== Rab-like protein 6 (RABL6) in Bos taurus [Q08DA0] ==

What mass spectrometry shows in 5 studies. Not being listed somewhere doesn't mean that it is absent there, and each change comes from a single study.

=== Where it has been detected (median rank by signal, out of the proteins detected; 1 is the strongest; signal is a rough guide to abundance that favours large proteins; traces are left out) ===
- testis; no. 2100 of 4400 (1 study)
- granulosa cells; no. 2200 of 4100 (1 study)
- submandibular gland; no. 2100 of 3100 (1 study)
- anterior pituitary; no. 2500 of 3800 (1 study)
- kidney; no. 3200 of 5200 (1 study)